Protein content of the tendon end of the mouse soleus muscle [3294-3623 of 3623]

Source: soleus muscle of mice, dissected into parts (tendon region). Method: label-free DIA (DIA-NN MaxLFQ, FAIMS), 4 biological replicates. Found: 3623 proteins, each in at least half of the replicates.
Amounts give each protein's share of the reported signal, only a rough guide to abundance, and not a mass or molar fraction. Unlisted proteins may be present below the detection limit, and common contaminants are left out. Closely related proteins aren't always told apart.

rank	gene	protein name	amount (ppm)	found in
3294	Bcas1	Breast carcinoma-amplified sequence 1 homolog	6	3/4
3295	Flad1	FAD synthase	6	3/4
3296	Golga5	Golgin subfamily A member 5	6	3/4
3297	Rit1	GTP-binding protein Rit1	6	3/4
3298	Galk1	Galactokinase	6	3/4
3299	Cbfb	Core-binding factor subunit beta	5.9	3/4
3300	Taok1	Serine/threonine-protein kinase TAO1	5.9	4/4
3301	Psmd10	26S proteasome non-ATPase regulatory subunit 10	5.9	2/4
3302	Vps11	Vacuolar protein sorting-associated protein 11 homolog	5.9	3/4
3303	Stx3	Syntaxin-3	5.9	3/4
3304	Guk1	Guanylate kinase	5.8	2/4
3305	Smpd4	Sphingomyelin phosphodiesterase 4	5.8	2/4
3306	Guf1	Translation factor Guf1, mitochondrial	5.8	3/4
3307	Pamr1	Inactive serine protease PAMR1	5.8	3/4
3308	Tbc1d1	TBC1 domain family member 1	5.8	3/4
3309	Tbk1	Serine/threonine-protein kinase TBK1	5.8	3/4
3310	Slc1a3	Excitatory amino acid transporter 1	5.8	2/4
3311	Atp13a1	Endoplasmic reticulum transmembrane helix translocase	5.8	2/4
3312	Aida	Axin interactor, dorsalization-associated protein	5.7	3/4
3313	Trmu	Mitochondrial tRNA-specific 2-thiouridylase 1	5.7	2/4
3314	Nufip2	FMR1-interacting protein NUFIP2	5.7	3/4
3315	Acaa1a	3-ketoacyl-CoA thiolase A, peroxisomal	5.7	3/4
3316	Ppih	Peptidyl-prolyl cis-trans isomerase H	5.7	3/4
3317	Mmp14	Matrix metalloproteinase-14	5.6	2/4
3318	Pbrm1	Protein polybromo-1	5.6	3/4
3319	Pum1	Pumilio homolog 1	5.6	3/4
3320	Bhmt	Betaine--homocysteine S-methyltransferase 1	5.6	3/4
3321	Golga4	Golgin subfamily A member 4	5.6	3/4
3322	Daglb	Diacylglycerol lipase-beta	5.6	3/4
3323	Ptprg	Receptor-type tyrosine-protein phosphatase gamma	5.6	3/4
3324	Radil	Ras-associating and dilute domain-containing protein	5.6	3/4
3325	Crispld1	Cysteine-rich secretory protein LCCL domain-containing 1	5.6	3/4
3326	Cep170	Centrosomal protein of 170 kDa	5.5	3/4
3327	Coasy	Bifunctional coenzyme A synthase	5.5	4/4
3328	Ttc7b	Tetratricopeptide repeat protein 7B	5.5	2/4
3329	Lclat1	Lysocardiolipin acyltransferase 1	5.5	3/4
3330	Cdkn1b	Cyclin-dependent kinase inhibitor 1B	5.5	2/4
3331	Alg9	Alpha-1,2-mannosyltransferase ALG9	5.5	2/4
3332	Exoc3	Exocyst complex component 3	5.5	2/4
3333	Epn1	Epsin-1	5.4	4/4
3334	Src	Proto-oncogene tyrosine-protein kinase Src	5.4	3/4
3335	Gga1	ADP-ribosylation factor-binding protein GGA1	5.4	4/4
3336	Hmgcs2	Hydroxymethylglutaryl-CoA synthase, mitochondrial	5.4	2/4
3337	Ube2k	Ubiquitin-conjugating enzyme E2 K	5.4	3/4
3338	Top3b	DNA topoisomerase 3-beta-1	5.4	3/4
3339	Rcor1	REST corepressor 1	5.4	3/4
3340	Pdk3	[Pyruvate dehydrogenase (acetyl-transferring)] kinase isozyme 3, mitochondrial	5.3	3/4
3341	Elovl1	Very long chain fatty acid elongase 1	5.3	2/4
3342	Zc3h14	Zinc finger CCCH domain-containing protein 14	5.3	3/4
3343	Ccny	Cyclin-Y	5.3	2/4
3344	Zfand6	AN1-type zinc finger protein 6	5.3	2/4
3345	Tgfb1i1	Transforming growth factor beta-1-induced transcript 1 protein	5.2	3/4
3346	Gpr108	Protein GPR108	5.2	2/4
3347	Mrpl27	Large ribosomal subunit protein bL27m	5.2	2/4
3348	Gnl1	Guanine nucleotide-binding protein-like 1	5.2	3/4
3349	Manbal	Protein MANBAL	5.2	3/4
3350	Cdc23	Cell division cycle protein 23 homolog	5.2	3/4
3351	Agpat4	1-acyl-sn-glycerol-3-phosphate acyltransferase delta	5.1	3/4
3352	Cog6	Conserved oligomeric Golgi complex subunit 6	5.1	3/4
3353	Mpp2	MAGUK p55 subfamily member 2	5	3/4
3354	Tubb3	Tubulin beta-3 chain	5	2/4
3355	Znf638	Zinc finger protein 638	5	3/4
3356	Pip5k1a	Phosphatidylinositol 4-phosphate 5-kinase type-1 alpha	5	3/4
3357	Alpk3	Alpha-protein kinase 3	5	2/4
3358	Cds2	Phosphatidate cytidylyltransferase 2	5	3/4
3359	Dctn6	Dynactin subunit 6	5	3/4
3360	Ankrd23	Ankyrin repeat domain-containing protein 23	4.9	2/4
3361	Pelo	Protein pelota homolog	4.9	3/4
3362	Aup1	Lipid droplet-regulating VLDL assembly factor AUP1	4.9	3/4
3363	Rrp15	RRP15-like protein	4.9	3/4
3364	Impa2	Inositol monophosphatase 2	4.9	2/4
3365	Prkcq	Protein kinase C theta type	4.8	3/4
3366	Trps1	Zinc finger transcription factor Trps1	4.8	2/4
3367	Ptp4a1	Protein tyrosine phosphatase type IVA 1	4.8	2/4
3368	Atp5if1	ATPase inhibitor, mitochondrial	4.8	2/4
3369	Ccz1	Vacuolar fusion protein CCZ1 homolog	4.8	3/4
3370	Galnt1	Polypeptide N-acetylgalactosaminyltransferase 1	4.8	3/4
3371	Kif21b	Kinesin-like protein KIF21B	4.8	3/4
3372	Tnmd	Tenomodulin	4.8	2/4
3373	Mrpl58	Large ribosomal subunit protein mL62	4.8	3/4
3374	Nos3	Nitric oxide synthase 3	4.7	2/4
3375	Hip1r	Huntingtin-interacting protein 1-related protein	4.7	3/4
3376	Ccdc127	Coiled-coil domain-containing protein 127	4.7	3/4
3377	Glb1	Beta-galactosidase	4.7	3/4
3378	Dnajb5	DnaJ homolog subfamily B member 5	4.7	2/4
3379	Dock7	Dedicator of cytokinesis protein 7	4.7	3/4
3380	Dclk1	Serine/threonine-protein kinase DCLK1	4.7	3/4
3381	Stmn1	Stathmin	4.7	2/4
3382	Ubqln2	Ubiquilin-2	4.7	3/4
3383	Rdh13	Retinol dehydrogenase 13	4.7	3/4
3384	Arsa	Arylsulfatase A	4.6	3/4
3385	Pik3r4	Phosphoinositide 3-kinase regulatory subunit 4	4.6	3/4
3386	Thnsl1	Threonine synthase-like 1	4.6	3/4
3387	Extl2	Exostosin-like 2	4.6	3/4
3388	Alox5	Polyunsaturated fatty acid 5-lipoxygenase	4.6	2/4
3389	Ythdc1	YTH domain-containing protein 1	4.6	3/4
3390	Ccdc134	Coiled-coil domain-containing protein 134	4.5	2/4
3391	Cdc73	Parafibromin	4.5	3/4
3392	Psmb8	Proteasome subunit beta type-8	4.5	2/4
3393	Fam20b	Glycosaminoglycan xylosylkinase	4.5	3/4
3394	Pald1	Paladin	4.5	3/4
3395	Gramd4	GRAM domain-containing protein 4	4.5	3/4
3396	F5	Coagulation factor V	4.5	2/4
3397	Ssrp1	FACT complex subunit SSRP1	4.5	3/4
3398	Pak1ip1	p21-activated protein kinase-interacting protein 1	4.5	3/4
3399	Tubg1	Tubulin gamma-1 chain	4.5	3/4
3400	Nudt9	ADP-ribose pyrophosphatase, mitochondrial	4.4	3/4
3401	Nfatc1	Nuclear factor of activated T-cells, cytoplasmic 1	4.4	3/4
3402	Nisch	Nischarin	4.4	3/4
3403	Mbd2	Methyl-CpG-binding domain protein 2	4.4	3/4
3404	Ehbp1	EH domain-binding protein 1	4.4	3/4
3405	Rnf214	RING finger protein 214	4.4	2/4
3406	Ash2l	Set1/Ash2 histone methyltransferase complex subunit ASH2	4.3	3/4
3407	Selenos	Selenoprotein S	4.3	3/4
3408	Sptlc1	Serine palmitoyltransferase 1	4.3	3/4
3409	Cert1	Ceramide transfer protein	4.3	2/4
3410	Mfn2	Mitofusin-2	4.3	2/4
3411	Nfyc	Nuclear transcription factor Y subunit gamma	4.3	3/4
3412	Capn5	Calpain-5	4.2	2/4
3413	Agps	Alkyldihydroxyacetonephosphate synthase, peroxisomal	4.2	4/4
3414	Prmt5	Protein arginine N-methyltransferase 5	4.2	3/4
3415	Hacd2	Very-long-chain (3R)-3-hydroxyacyl-CoA dehydratase 2	4.2	2/4
3416	Rsl1d1	Ribosomal L1 domain-containing protein 1	4.2	2/4
3417	Ubap2	Ubiquitin-associated protein 2	4.2	3/4
3418	Cemip2	Cell surface hyaluronidase	4.2	3/4
3419	Mrpl47	Large ribosomal subunit protein uL29m	4.2	4/4
3420	Znf326	DBIRD complex subunit ZNF326	4.1	3/4
3421	Washc1	WASH complex subunit 1	4.1	2/4
3422	Phf2	Lysine-specific demethylase PHF2	4.1	3/4
3423	Pik3c3	Phosphatidylinositol 3-kinase catalytic subunit type 3	4.1	4/4
3424	Ipo7	Importin-7	4.1	4/4
3425	Sec23b	Protein transport protein Sec23B	4.1	2/4
3426	Commd5	COMM domain-containing protein 5	4.1	3/4
3427	Mrpl48	Large ribosomal subunit protein mL48	4.1	2/4
3428	Pdzd8	PDZ domain-containing protein 8	4.1	2/4
3429	Apbb1ip	Amyloid beta A4 precursor protein-binding family B member 1-interacting protein	4.1	2/4
3430	Myo5a	Unconventional myosin-Va	4.1	4/4
3431	Map2k1	Dual specificity mitogen-activated protein kinase kinase 1	4.1	2/4
3432	Cd47	Leukocyte surface antigen CD47	4	3/4
3433	Rpl7l1	Large ribosomal subunit protein uL30-like 1	4	2/4
3434	Rbm10	RNA-binding protein 10	4	3/4
3435	Rnf213	E3 ubiquitin-protein ligase RNF213	4	3/4
3436	Stau1	Double-stranded RNA-binding protein Staufen homolog 1	4	3/4
3437	CEFIP	Cardiac-enriched FHL2-interacting protein	4	2/4
3438	Atp6v1h	V-type proton ATPase subunit H	3.9	2/4
3439	Ccdc91	Coiled-coil domain-containing protein 91	3.9	2/4
3440	Gtpbp4	GTP-binding protein 4	3.9	3/4
3441	Rps29	Small ribosomal subunit protein uS14	3.9	3/4
3442	Clic1	Chloride intracellular channel protein 1	3.9	3/4
3443	Birc6	Dual E2 ubiquitin-conjugating enzyme/E3 ubiquitin-protein ligase BIRC6	3.9	3/4
3444	Ipo13	Importin-13	3.9	3/4
3445	Larp4b	La-related protein 4B	3.9	3/4
3446	Ube2o	(E3-independent) E2 ubiquitin-conjugating enzyme UBE2O	3.9	3/4
3447	Cdkn2c	Cyclin-dependent kinase 4 inhibitor C	3.9	3/4
3448	Csnk2a2	Casein kinase II subunit alpha'	3.8	3/4
3449	Tm9sf4	Transmembrane 9 superfamily member 4	3.8	4/4
3450	Cc2d1b	Coiled-coil and C2 domain-containing protein 1B	3.8	2/4
3451	Mpdz	Multiple PDZ domain protein	3.8	3/4
3452	Smap2	Stromal membrane-associated protein 2	3.8	2/4
3453	Tra2b	Transformer-2 protein homolog beta	3.8	3/4
3454	Eefsec	Selenocysteine-specific elongation factor	3.8	3/4
3455	Vipas39	Spermatogenesis-defective protein 39 homolog	3.7	3/4
3456	Txnip	Thioredoxin-interacting protein	3.7	3/4
3457	Khdrbs3	KH domain-containing, RNA-binding, signal transduction-associated protein 3	3.7	2/4
3458	Mocs1	Molybdenum cofactor biosynthesis protein 1	3.7	2/4
3459	Apob	Apolipoprotein B-100	3.6	3/4
3460	Stx16	Syntaxin-16	3.6	3/4
3461	Sync	Syncoilin	3.6	2/4
3462	Maea	E3 ubiquitin-protein transferase MAEA	3.6	3/4
3463	Naa15	N-alpha-acetyltransferase 15, NatA auxiliary subunit	3.6	3/4
3464	Mphosph6	M-phase phosphoprotein 6	3.5	3/4
3465	Fcho2	F-BAR domain only protein 2	3.5	3/4
3466	Akap8	A-kinase anchor protein 8	3.5	3/4
3467	Dse	Dermatan-sulfate epimerase	3.5	3/4
3468	Ikbkg	NF-kappa-B essential modulator	3.5	2/4
3469	Dnajc2	DnaJ homolog subfamily C member 2	3.4	3/4
3470	Mtrfr	Mitochondrial translation release factor in rescue	3.4	2/4
3471	Cth	Cystathionine gamma-lyase	3.3	2/4
3472	Lpgat1	Acyl-CoA:lysophosphatidylglycerol acyltransferase 1	3.3	2/4
3473	Mrps26	Small ribosomal subunit protein mS26	3.3	2/4
3474	Fap	Prolyl endopeptidase FAP	3.3	2/4
3475	Uqcc5	Ubiquinol-cytochrome c reductase complex assembly factor 5	3.3	2/4
3476	Scfd1	Sec1 family domain-containing protein 1	3.3	4/4
3477	Psat1	Phosphoserine aminotransferase	3.3	3/4
3478	Nemf	Ribosome quality control complex subunit NEMF	3.3	2/4
3479	Recql4	ATP-dependent DNA helicase Q4	3.3	3/4
3480	Chtop	Chromatin target of PRMT1 protein	3.3	4/4
3481	Gap43	Neuromodulin	3.3	2/4
3482	Iqgap2	Ras GTPase-activating-like protein IQGAP2	3.3	3/4
3483	Usp13	Ubiquitin carboxyl-terminal hydrolase 13	3.2	2/4
3484	Mup20	Major urinary protein 20	3.2	2/4
3485	Rcsd1	CapZ-interacting protein	3.2	2/4
3486	Ankh	Mineralization regulator ANKH	3.2	3/4
3487	Tecpr1	Tectonin beta-propeller repeat-containing protein 1	3.2	2/4
3488	Smyd2	N-lysine methyltransferase SMYD2	3.2	2/4
3489	Retreg2	Reticulophagy regulator 2	3.2	2/4
3490	Vps37c	Vacuolar protein sorting-associated protein 37C	3.2	2/4
3491	Wdr26	WD repeat-containing protein 26	3.2	2/4
3492	Crocc	Rootletin	3.1	3/4
3493	Nup43	Nucleoporin Nup43	3.1	2/4
3494	Dnm3	Dynamin-3	3.1	2/4
3495	Tbcel	Tubulin-specific chaperone cofactor E-like protein	3	2/4
3496	Pin4	Peptidyl-prolyl cis-trans isomerase NIMA-interacting 4	3	2/4
3497	RO60	RNA-binding protein Ro60	3	2/4
3498	Sin3a	Paired amphipathic helix protein Sin3a	3	3/4
3499	Nup58	Nucleoporin p58/p45	3	3/4
3500	Rab28	Ras-related protein Rab-28	3	3/4
3501	Ascc3	Activating signal cointegrator 1 complex subunit 3	3	3/4
3502	Mrps15	Small ribosomal subunit protein uS15m	3	2/4
3503	Edem3	ER degradation-enhancing alpha-mannosidase-like protein 3	2.9	3/4
3504	Pofut1	GDP-fucose protein O-fucosyltransferase 1	2.9	2/4
3505	Mipep	Mitochondrial intermediate peptidase	2.9	3/4
3506	Mrps14	Small ribosomal subunit protein uS14m	2.9	2/4
3507	Cln5	Bis(monoacylglycero)phosphate synthase CLN5	2.8	2/4
3508	Ccdc124	Coiled-coil domain-containing protein 124	2.8	2/4
3509	Fer	Tyrosine-protein kinase Fer	2.8	3/4
3510	Spg21	Maspardin	2.8	3/4
3511	Rb1cc1	RB1-inducible coiled-coil protein 1	2.8	2/4
3512	Ppp1r10	Serine/threonine-protein phosphatase 1 regulatory subunit 10	2.8	3/4
3513	Wdr47	WD repeat-containing protein 47	2.8	2/4
3514	Thumpd3	tRNA (guanine(6)-N(2))-methyltransferase THUMP3	2.7	3/4
3515	Aarsd1	Alanyl-tRNA editing protein Aarsd1	2.7	4/4
3516	Parl	Presenilin-associated rhomboid-like protein, mitochondrial	2.7	3/4
3517	Serhl	Serine hydrolase-like protein	2.7	2/4
3518	Stim2	Stromal interaction molecule 2	2.6	2/4
3519	Syne2	Nesprin-2	2.6	3/4
3520	Zranb2	Zinc finger Ran-binding domain-containing protein 2	2.6	2/4
3521	Iqsec1	IQ motif and SEC7 domain-containing protein 1	2.6	2/4
3522	Ptprc	Receptor-type tyrosine-protein phosphatase C	2.5	3/4
3523	Amph	Amphiphysin	2.5	2/4
3524	Sorl1	Sortilin-related receptor	2.5	3/4
3525	Crabp1	Cellular retinoic acid-binding protein 1	2.5	2/4
3526	Pus10	tRNA pseudouridine synthase Pus10	2.5	3/4
3527	Dpf2	Zinc finger protein ubi-d4	2.4	3/4
3528	Ufsp2	Ufm1-specific protease 2	2.4	3/4
3529	Lepr	Leptin receptor	2.4	2/4
3530	Cdk13	Cyclin-dependent kinase 13	2.4	3/4
3531	Rabgef1	Rab5 GDP/GTP exchange factor	2.4	2/4
3532	Ttc38	Tetratricopeptide repeat protein 38	2.3	3/4
3533	Trio	Triple functional domain protein	2.3	3/4
3534	Kif2a	Kinesin-like protein KIF2A	2.3	2/4
3535	Stk38l	Serine/threonine-protein kinase 38-like	2.3	3/4
3536	Abcc9	ATP-binding cassette sub-family C member 9	2.3	2/4
3537	Sipa1l1	Signal-induced proliferation-associated 1-like protein 1	2.3	3/4
3538	Cdc42bpa	Serine/threonine-protein kinase MRCK alpha	2.3	2/4
3539	Glrx5	Glutaredoxin-related protein 5, mitochondrial	2.2	2/4
3540	Mrpl57	Large ribosomal subunit protein mL63	2.2	2/4
3541	Eps8	Epidermal growth factor receptor kinase substrate 8	2.2	3/4
3542	Chmp1a	Charged multivesicular body protein 1a	2.2	3/4
3543	Smg9	Nonsense-mediated mRNA decay factor SMG9	2.2	2/4
3544	Atpaf1	ATP synthase mitochondrial F1 complex assembly factor 1	2.2	2/4
3545	Cuedc2	CUE domain-containing protein 2	2.2	2/4
3546	Acyp1	Acylphosphatase-1	2.2	2/4
3547	Hlcs	Biotin--protein ligase	2.2	2/4
3548	Mrps16	Small ribosomal subunit protein bS16m	2.2	2/4
3549	Fas	Tumor necrosis factor receptor superfamily member 6	2.2	3/4
3550	Vps51	Vacuolar protein sorting-associated protein 51 homolog	2.2	2/4
3551	Sec16a	Protein transport protein Sec16A	2.2	2/4
3552	Chchd1	Small ribosomal subunit protein mS37	2.1	2/4
3553	Exosc10	Exosome complex component 10	2.1	3/4
3554	Pxmp4	Peroxisomal membrane protein 4	2.1	2/4
3555	Wdr33	pre-mRNA 3' end processing protein WDR33	2.1	2/4
3556	Eif2b4	Translation initiation factor eIF2B subunit delta	2.1	2/4
3557	Nup62	Nuclear pore glycoprotein p62	2.1	2/4
3558	Lyplal1	Lysophospholipase-like protein 1	2	2/4
3559	Phex	Phosphate-regulating neutral endopeptidase PHEX	2	2/4
3560	Abl2	Tyrosine-protein kinase ABL2	2	2/4
3561	Mad1l1	Mitotic spindle assembly checkpoint protein MAD1	2	2/4
3562	Nup50	Nuclear pore complex protein Nup50	2	2/4
3563	Ncor2	Nuclear receptor corepressor 2	2	2/4
3564	Ciao1	Probable cytosolic iron-sulfur protein assembly protein CIAO1	1.9	3/4
3565	Ccdc9b	Coiled-coil domain-containing protein 9B	1.9	2/4
3566	Mtmr1	Phosphatidylinositol-3-phosphate phosphatase MTMR1	1.9	2/4
3567	Nub1	NEDD8 ultimate buster 1	1.9	2/4
3568	Vps39	Vam6/Vps39-like protein	1.9	2/4
3569	Pptc7	Protein phosphatase PTC7 homolog	1.9	2/4
3570	Cstf2t	Cleavage stimulation factor subunit 2 tau variant	1.8	2/4
3571	Phkg1	Phosphorylase b kinase gamma catalytic chain, skeletal muscle/heart isoform	1.8	2/4
3572	Rps15	Small ribosomal subunit protein uS19	1.8	2/4
3573	Pex11b	Peroxisomal membrane protein 11B	1.8	2/4
3574	Apoa2	Apolipoprotein A-II	1.8	2/4
3575	Asb2	Ankyrin repeat and SOCS box protein 2	1.7	2/4
3576	Alcam	CD166 antigen	1.7	2/4
3577	Pml	Protein PML	1.7	2/4
3578	Smndc1	Survival of motor neuron-related-splicing factor 30	1.7	2/4
3579	Tceal5	Transcription elongation factor A protein-like 5	1.7	2/4
3580	Mthfd2	Bifunctional methylenetetrahydrofolate dehydrogenase/cyclohydrolase, mitochondrial	1.6	2/4
3581	Specc1	Cytospin-B	1.6	2/4
3582	Dnajc28	DnaJ homolog subfamily C member 28	1.6	2/4
3583	Plbd1	Phospholipase B-like 1	1.5	2/4
3584	Ube2g1	Ubiquitin-conjugating enzyme E2 G1	1.5	2/4
3585	Stau2	Double-stranded RNA-binding protein Staufen homolog 2	1.5	2/4
3586	Nudcd1	NudC domain-containing protein 1	1.4	2/4
3587	Nutf2	Nuclear transport factor 2	1.4	2/4
3588	Myo9b	Unconventional myosin-IXb	1.4	2/4
3589	Mrps9	Small ribosomal subunit protein uS9m	1.4	2/4
3590	Ankle2	Ankyrin repeat and LEM domain-containing protein 2	1.3	2/4
3591	Sacs	Sacsin	1.3	2/4
3592	Mrpl33	Large ribosomal subunit protein bL33m	1.3	2/4
3593	Mrpl46	Large ribosomal subunit protein mL46	1.3	2/4
3594	Fgfrl1	Fibroblast growth factor receptor-like 1	1.3	2/4
3595	Wars2	Tryptophan--tRNA ligase, mitochondrial	1.3	2/4
3596	Kcnab2	Voltage-gated potassium channel subunit beta-2	1.2	2/4
3597	Polr2i	DNA-directed RNA polymerase II subunit RPB9	1.2	2/4
3598	Nip7	60S ribosome subunit biogenesis protein NIP7 homolog	1.2	2/4
3599	Rabggtb	Geranylgeranyl transferase type-2 subunit beta	1.2	2/4
3600	Mrps17	Small ribosomal subunit protein uS17m	1.2	2/4
3601	Pde4d	3',5'-cyclic-AMP phosphodiesterase 4D	1.2	2/4
3602	Thoc5	THO complex subunit 5 homolog	1.1	2/4
3603	Sash1	SAM and SH3 domain-containing protein 1	1.1	2/4
3604	Wiz	Protein Wiz	1.1	2/4
3605	Calcoco1	Calcium-binding and coiled-coil domain-containing protein 1	1.1	2/4
3606	Inpp4a	Inositol polyphosphate-4-phosphatase type I A	1.1	2/4
3607	Dhx36	ATP-dependent DNA/RNA helicase DHX36	1.1	2/4
3608	Nup37	Nucleoporin Nup37	0.99	2/4
3609	Fnbp4	Formin-binding protein 4	0.98	2/4
3610	Ube2r2	Ubiquitin-conjugating enzyme E2 R2	0.98	2/4
3611	Afg3l1	Mitochondrial inner membrane m-AAA protease component AFG3L1	0.9	2/4
3612	Rfk	Riboflavin kinase	0.89	2/4
3613	Diaph2	Protein diaphanous homolog 2	0.88	2/4
3614	Alg11	GDP-Man:Man(3)GlcNAc(2)-PP-Dol alpha-1,2-mannosyltransferase	0.84	2/4
3615	Lyrm2	LYR motif-containing protein 2	0.83	2/4
3616	Fhip1a	FHF complex subunit HOOK-interacting protein 1A	0.81	2/4
3617	Pde12	2',5'-phosphodiesterase 12	0.78	2/4
3618	Styxl2	Serine/threonine/tyrosine-interacting-like protein 2	0.73	2/4
3619	Smoc2	SPARC-related modular calcium-binding protein 2	0.71	2/4
3620	Tbcc	Tubulin-specific chaperone C	0.54	2/4
3621	Cdc34	Ubiquitin-conjugating enzyme E2 R1	0.43	2/4
3622	Eif4g3	Eukaryotic translation initiation factor 4 gamma 3	0.43	2/4
3623	Rpf2	Ribosome production factor 2 homolog	0.32	2/4